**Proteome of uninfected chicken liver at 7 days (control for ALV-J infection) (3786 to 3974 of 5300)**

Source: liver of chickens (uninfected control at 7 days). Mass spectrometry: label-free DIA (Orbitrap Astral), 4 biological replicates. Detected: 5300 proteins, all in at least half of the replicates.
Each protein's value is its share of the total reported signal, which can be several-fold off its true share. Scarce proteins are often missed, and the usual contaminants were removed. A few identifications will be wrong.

| Rank | Gene | Protein | Share (ppm) | Detected in |
| --- | --- | --- | --- | --- |
| 3786 | DDRGK1 | DDRGK domain-containing protein 1 | 21 | 4/4 |
| 3787 | MTRF1L | Mitochondrial translation release factor 1 like | 21 | 4/4 |
| 3788 | FHL1 | Four and a half LIM domains 1 | 21 | 4/4 |
| 3789 | SORL1 | Sortilin-related receptor | 21 | 4/4 |
| 3790 | STK3 | Serine/threonine-protein kinase 3 | 21 | 4/4 |
| 3791 | WDR11 | WD repeat domain 11 | 21 | 4/4 |
| 3792 | LOC101747660 | Aromatic amino acid beta-eliminating lyase/threonine aldolase domain-containing protein | 21 | 4/4 |
| 3793 | HINT3 | Adenosine 5'-monophosphoramidase HINT3 | 21 | 4/4 |
| 3794 | OSTM1 | Osteopetrosis associated transmembrane protein 1 | 21 | 4/4 |
| 3795 | EIF2B5 | Translation initiation factor eIF2B subunit epsilon | 21 | 4/4 |
| 3796 | MOSPD1 | Motile sperm domain-containing protein 1 | 21 | 4/4 |
| 3797 | DHRS12 | Dehydrogenase/reductase SDR family member 12 | 21 | 4/4 |
| 3798 | AGPAT5 | 1-acylglycerol-3-phosphate O-acyltransferase 5 | 21 | 4/4 |
| 3799 | STX6 | Syntaxin-6 | 21 | 4/4 |
| 3800 | JUP | Junction plakoglobin | 21 | 4/4 |
| 3801 | NRF1 | Nuclear respiratory factor 1 | 21 | 4/4 |
| 3802 | VPS51 | Vacuolar protein sorting-associated protein 51 homolog | 21 | 4/4 |
| 3803 | CHMP7 | Charged multivesicular body protein 7 | 21 | 4/4 |
| 3804 | OPTN | Optineurin | 21 | 4/4 |
| 3805 | EFR3A | EFR3 homolog A | 21 | 4/4 |
| 3806 | CSTA | Cystatin A | 21 | 4/4 |
| 3807 | TFEB | Transcription factor EB | 21 | 3/4 |
| 3808 | SMYD5 | Protein-lysine N-trimethyltransferase SMYD5 | 21 | 4/4 |
| 3809 | C15ORF40 | Uncharacterized protein | 21 | 4/4 |
| 3810 | MPZL1 | Myelin protein zero like 1 | 21 | 4/4 |
| 3811 | ZNF598 | RING-type E3 ubiquitin transferase | 21 | 4/4 |
| 3812 | AGMO | Alkylglycerol monooxygenase | 21 | 3/4 |
| 3813 | LOC415641 | Golgin subfamily B member 1-like | 21 | 4/4 |
| 3814 | EIF2B2 | Translation initiation factor eIF2B subunit beta | 21 | 4/4 |
| 3815 | DPH5 | diphthine methyl ester synthase | 21 | 4/4 |
| 3816 | UBXN6 | UBX domain protein 6 | 21 | 4/4 |
| 3817 | MACROD2 | Macro domain-containing protein | 21 | 4/4 |
| 3818 | RANBP10 | RAN binding protein 10 | 21 | 4/4 |
| 3819 | GMPR2 | GMP reductase | 21 | 4/4 |
| 3820 | COL2A1 | Collagen alpha-1(II) chain | 21 | 4/4 |
| 3821 | SDCBP | Syndecan binding protein | 21 | 4/4 |
| 3822 | CRYZL1 | Crystallin zeta like 1 | 21 | 4/4 |
| 3823 | GDE1 | Glycerophosphodiester phosphodiesterase 1 | 21 | 4/4 |
| 3824 | PNKD | PNKD metallo-beta-lactamase domain containing | 21 | 4/4 |
| 3825 | UBE2R2 | UBC core domain-containing protein | 21 | 4/4 |
| 3826 | MYD88 | Myeloid differentiation primary response protein MyD88 | 21 | 4/4 |
| 3827 | ARHGEF12 | Rho guanine nucleotide exchange factor 12 | 21 | 4/4 |
| 3828 | LOC415758 | Uncharacterized protein | 21 | 4/4 |
| 3829 | PARK2 | E3 ubiquitin-protein ligase parkin | 21 | 4/4 |
| 3830 | GSL | Glutamine synthetase | 20 | 4/4 |
| 3831 | CHIA | chitinase | 20 | 4/4 |
| 3832 | EXOC3 | Exocyst complex component 3 | 20 | 4/4 |
| 3833 | RABEP1 | Rabaptin, RAB GTPase binding effector protein 1 | 20 | 4/4 |
| 3834 | VPS50 | Syndetin | 20 | 4/4 |
| 3835 | A0A8V0YL44 | FCH and mu domain containing endocytic adaptor 2 | 20 | 4/4 |
| 3836 | LYRM7 | Complex III assembly factor LYRM7 | 20 | 4/4 |
| 3837 | TEX30 | Testis expressed 30 | 20 | 4/4 |
| 3838 | LOC107049501 | Astrocytic phosphoprotein PEA-15 | 20 | 4/4 |
| 3839 | NUP85 | Nuclear pore complex protein Nup85 | 20 | 4/4 |
| 3840 | SIL1 | Nucleotide exchange factor SIL1 | 20 | 4/4 |
| 3841 | VSIG10L | Ig-like domain-containing protein | 20 | 4/4 |
| 3842 | BIN2 | Bridging integrator 2 | 20 | 4/4 |
| 3843 | TRMT5 | tRNA (guanine(37)-N1)-methyltransferase | 20 | 4/4 |
| 3844 | LAO | Amine oxidase | 20 | 3/4 |
| 3845 | ILKAP | ILK associated serine/threonine phosphatase | 20 | 4/4 |
| 3846 | RAB33B | Ras-related protein Rab-33B | 20 | 4/4 |
| 3847 | PAWR | Pro-apoptotic WT1 regulator | 20 | 4/4 |
| 3848 | CMTR1 | Cap-specific mRNA (nucleoside-2'-O-)-methyltransferase 1 | 20 | 4/4 |
| 3849 | ATPAF1 | ATP synthase mitochondrial F1 complex assembly factor 1 | 20 | 4/4 |
| 3850 | ENDOD1 | Endonuclease domain containing 1 | 20 | 4/4 |
| 3851 | LOC112530621 | CCHC-type domain-containing protein | 20 | 3/4 |
| 3852 | PEX1 | Peroxisomal ATPase PEX1 | 20 | 4/4 |
| 3853 | KANK1 | KN motif and ankyrin repeat domains 1 | 20 | 4/4 |
| 3854 | UBE4B | Ubiquitination factor E4B | 20 | 4/4 |
| 3855 | NCKAP1L | NCK associated protein 1 like | 20 | 4/4 |
| 3856 | TIMM23B | Mitochondrial import inner membrane translocase subunit TIM23 | 20 | 4/4 |
| 3857 | ABITRAM | Protein Abitram | 20 | 4/4 |
| 3858 | WDR36 | WD repeat domain 36 | 20 | 4/4 |
| 3859 | OSBPL8 | Oxysterol-binding protein | 20 | 4/4 |
| 3860 | ALG8 | Alpha-1,3-glucosyltransferase | 20 | 4/4 |
| 3861 | MCM3 | DNA replication licensing factor MCM3 | 20 | 4/4 |
| 3862 | BIRC6 | Baculoviral IAP repeat containing 6 | 20 | 4/4 |
| 3863 | ASRGL1 | Isoaspartyl peptidase/L-asparaginase | 20 | 4/4 |
| 3864 | ABCB1LA | ATP binding cassette subfamily B member 1 | 20 | 3/4 |
| 3865 | ITSN2 | Intersectin 2 | 20 | 4/4 |
| 3866 | PPTC7 | Protein phosphatase | 20 | 4/4 |
| 3867 | FHIP2A | FHF complex subunit HOOK interacting protein 2A | 20 | 4/4 |
| 3868 | LEMD3 | LEM domain containing 3 | 20 | 4/4 |
| 3869 | UGGT2 | UDP-glucose glycoprotein glucosyltransferase 2 | 20 | 4/4 |
| 3870 | P2RX4 | P2X purinoceptor | 20 | 4/4 |
| 3871 | TSTD1 | CXADR Ig-like cell adhesion molecule | 20 | 4/4 |
| 3872 | AMDHD2 | N-acetylglucosamine-6-phosphate deacetylase | 20 | 4/4 |
| 3873 | SPATA5 | vesicle-fusing ATPase | 20 | 4/4 |
| 3874 | PWP1 | PWP1 homolog, endonuclein | 20 | 4/4 |
| 3875 | GIMAP7L5 | AIG1-type G domain-containing protein | 20 | 4/4 |
| 3876 | RAB12 | RAB12, member RAS oncogene family | 20 | 4/4 |
| 3877 | MIOS | Meiosis regulator for oocyte development | 20 | 4/4 |
| 3878 | ABCB6 | ATP-binding cassette sub-family B member 6 | 20 | 4/4 |
| 3879 | VAC14 | Protein VAC14 homolog | 20 | 4/4 |
| 3880 | HARS2 | histidine--tRNA ligase | 20 | 4/4 |
| 3881 | SEC22A | SEC22 homolog A, vesicle trafficking protein | 20 | 4/4 |
| 3882 | GGPS1 | Geranylgeranyl diphosphate synthase 1 | 20 | 4/4 |
| 3883 | NMD3 | 60S ribosomal export protein NMD3 | 20 | 4/4 |
| 3884 | LYAR | Ly1 antibody reactive | 20 | 4/4 |
| 3885 | MIB2 | E3 ubiquitin-protein ligase MIB2 | 20 | 4/4 |
| 3886 | CDS2 | Phosphatidate cytidylyltransferase | 20 | 4/4 |
| 3887 | FIP1L1 | Pre-mRNA 3'-end-processing factor FIP1 | 20 | 4/4 |
| 3888 | MOSPD2 | Motile sperm domain containing 2 | 20 | 4/4 |
| 3889 | UGT8 | UDP glycosyltransferase 8 | 20 | 4/4 |
| 3890 | ACSS2 | Propionate--CoA ligase | 20 | 4/4 |
| 3891 | ZC3H14 | Zinc finger CCCH domain-containing protein 14 | 20 | 4/4 |
| 3892 | SCYL3 | SCY1 like pseudokinase 3 | 20 | 4/4 |
| 3893 | SLC25A25 | Solute carrier family 25 member 25 | 20 | 4/4 |
| 3894 | PRKCB | Protein kinase C | 20 | 4/4 |
| 3895 | NOL9 | Nucleolar protein 9 | 20 | 4/4 |
| 3896 | GATAD2A | GATA zinc finger domain containing 2A | 20 | 4/4 |
| 3897 | GPD2 | Glycerol-3-phosphate dehydrogenase | 20 | 4/4 |
| 3898 | LOC112531347 | Fibrinogen C-terminal domain-containing protein | 20 | 4/4 |
| 3899 | CD74 | CD74 molecule | 20 | 4/4 |
| 3900 | EPB42 | Erythrocyte membrane protein band 4.2 | 20 | 4/4 |
| 3901 | PTK7 | Inactive tyrosine-protein kinase 7 | 20 | 4/4 |
| 3902 | NUDT7 | Nudix hydrolase 7 | 20 | 4/4 |
| 3903 | UBE2J2 | E2 ubiquitin-conjugating enzyme | 20 | 4/4 |
| 3904 | RABEPK | Rab9 effector protein with kelch motifs | 20 | 4/4 |
| 3905 | LOC428593 | Plasminogen | 20 | 4/4 |
| 3906 | WDR91 | WD repeat-containing protein 91 | 20 | 4/4 |
| 3907 | PROC | Vitamin K-dependent protein C | 20 | 4/4 |
| 3908 | RABGEF1 | RAB guanine nucleotide exchange factor 1 | 20 | 4/4 |
| 3909 | DNAJB4 | DnaJ heat shock protein family (Hsp40) member B4 | 20 | 4/4 |
| 3910 | FOXK1 | Forkhead box K1 | 20 | 4/4 |
| 3911 | ANKRD44 | Serine/threonine-protein phosphatase 6 regulatory ankyrin repeat subunit B | 20 | 4/4 |
| 3912 | AAK1 | AP2 associated kinase 1 | 20 | 4/4 |
| 3913 | OGFR | Opioid growth factor receptor | 20 | 4/4 |
| 3914 | SYPL1 | Synaptophysin like 1 | 20 | 4/4 |
| 3915 | NOL10 | Nucleolar protein 10 | 19 | 4/4 |
| 3916 | ARHGEF18 | Rho/Rac guanine nucleotide exchange factor 18 | 19 | 4/4 |
| 3917 | PRPF38B | Pre-mRNA-splicing factor 38B | 19 | 4/4 |
| 3918 | P4HA2 | Prolyl 4-hydroxylase subunit alpha-2 | 19 | 4/4 |
| 3919 | SBF1 | SET binding factor 1 | 19 | 4/4 |
| 3920 | STAMBP | STAM binding protein | 19 | 4/4 |
| 3921 | MICU2 | Mitochondrial calcium uptake 2 | 19 | 4/4 |
| 3922 | GLT8D1 | Glycosyltransferase 8 domain-containing protein 1 | 19 | 4/4 |
| 3923 | RABGAP1L | Rab GTPase-activating protein 1-like | 19 | 4/4 |
| 3924 | PRCC | Proline rich mitotic checkpoint control factor | 19 | 4/4 |
| 3925 | FHIT | Bis(5'-adenosyl)-triphosphatase | 19 | 4/4 |
| 3926 | UEVLD | Tumor susceptibility 101 | 19 | 4/4 |
| 3927 | SNF8 | Vacuolar-sorting protein SNF8 | 19 | 4/4 |
| 3928 | ALPL | Alkaline phosphatase, tissue-nonspecific isozyme | 19 | 4/4 |
| 3929 | PLEKHA6 | Pleckstrin homology domain containing A6 | 19 | 4/4 |
| 3930 | STRN | Striatin | 19 | 4/4 |
| 3931 | TRIM3 | RING-type E3 ubiquitin transferase | 19 | 4/4 |
| 3932 | TNRC6B | Trinucleotide repeat containing adaptor 6B | 19 | 4/4 |
| 3933 | MAPK9 | Mitogen-activated protein kinase 9 | 19 | 4/4 |
| 3934 | CALCOCO2 | Calcium-binding and coiled-coil domain-containing protein 2 | 19 | 3/4 |
| 3935 | VPS33B | Vacuolar protein sorting-associated protein 33B | 19 | 4/4 |
| 3936 | PROZ | coagulation factor Xa | 19 | 2/4 |
| 3937 | FKBP9 | peptidylprolyl isomerase | 19 | 4/4 |
| 3938 | A0A8V0XDT7 | Uncharacterized protein | 19 | 2/4 |
| 3939 | FBXO7 | F-box protein 7 | 19 | 4/4 |
| 3940 | DBR1 | Lariat debranching enzyme | 19 | 4/4 |
| 3941 | GABPA | GA binding protein transcription factor alpha subunit | 19 | 4/4 |
| 3942 | GOLGA7 | Golgin subfamily A member 7 | 19 | 4/4 |
| 3943 | HEATR5B | HEAT repeat containing 5B | 19 | 4/4 |
| 3944 | CDK7 | Cyclin-dependent kinase 7 | 19 | 4/4 |
| 3945 | SHTN1 | Shootin-1 | 19 | 4/4 |
| 3946 | CLP1 | Polyribonucleotide 5'-hydroxyl-kinase Clp1 | 19 | 4/4 |
| 3947 | CUL4B | Cullin 4B | 19 | 4/4 |
| 3948 | STK10 | Serine/threonine-protein kinase 10 | 19 | 4/4 |
| 3949 | PIBPPDD4L | Phosphoinositide phospholipase C | 19 | 4/4 |
| 3950 | RIC8B | Synembryn | 19 | 4/4 |
| 3951 | CAV1 | Caveolin-1 | 19 | 4/4 |
| 3952 | FYTTD1 | UAP56-interacting factor | 19 | 4/4 |
| 3953 | PEX3 | Peroxisomal assembly protein PEX3 | 19 | 4/4 |
| 3954 | CAMLG | Guided entry of tail-anchored proteins factor | 19 | 4/4 |
| 3955 | IPO9 | Importin 9 | 19 | 4/4 |
| 3956 | GIGYF2 | GRB10 interacting GYF protein 2 | 19 | 4/4 |
| 3957 | CSNK1G1 | Casein kinase I isoform gamma-1 | 19 | 4/4 |
| 3958 | FASTKD2 | FAST kinase domains 2 | 19 | 4/4 |
| 3959 | cdk6 | Cyclin dependent kinase 6 | 19 | 4/4 |
| 3960 | HTATIP2 | Oxidoreductase HTATIP2 | 19 | 4/4 |
| 3961 | UBP1 | Upstream binding protein 1 | 19 | 3/4 |
| 3962 | AIFM2 | Ferroptosis suppressor protein 1 | 19 | 4/4 |
| 3963 | LNPK | Endoplasmic reticulum junction formation protein lunapark | 19 | 4/4 |
| 3964 | ASPA | Aspartoacylase | 19 | 3/4 |
| 3965 | WAPL | WAPL cohesin release factor | 19 | 4/4 |
| 3966 | VWA1 | von Willebrand factor A domain containing 1 | 19 | 4/4 |
| 3967 | TMEM129 | Transmembrane protein 129 | 19 | 3/4 |
| 3968 | UQCC1 | Ubiquinol-cytochrome c reductase complex assembly factor 1 | 19 | 4/4 |
| 3969 | TBC1D24 | TBC1 domain family member 24 | 19 | 4/4 |
| 3970 | KIF1B | Kinesin family member 1B | 19 | 4/4 |
| 3971 | ZFP36L2 | mRNA decay activator protein ZFP36 | 19 | 4/4 |
| 3972 | ITSN1 | Intersectin 1 | 19 | 4/4 |
| 3973 | CAST | Calpastatin | 19 | 4/4 |
| 3974 | SLC5A6 | Solute carrier family 5 member 6 | 19 | 4/4 |